Calcineurin-binding protein 1 (CABIN1) in Arabidopsis thaliana [F4JV59]

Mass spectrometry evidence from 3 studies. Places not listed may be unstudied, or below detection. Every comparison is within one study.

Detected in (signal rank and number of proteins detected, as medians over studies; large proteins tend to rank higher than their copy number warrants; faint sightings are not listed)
whole plant — no. 6400 of 10000 (1 study)

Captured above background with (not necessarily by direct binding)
pull-downs from young inflorescences of Arabidopsis thaliana Col-0 plants; ASF1B pull-down vs Col-0 control: quantified only in ASF1B bait (n=3)
GFP-trap pull-downs from nuclei of Arabidopsis thaliana shoot tissue; CHR4 pull-down vs YFP alone: quantified only in CHR4 bait (n=3)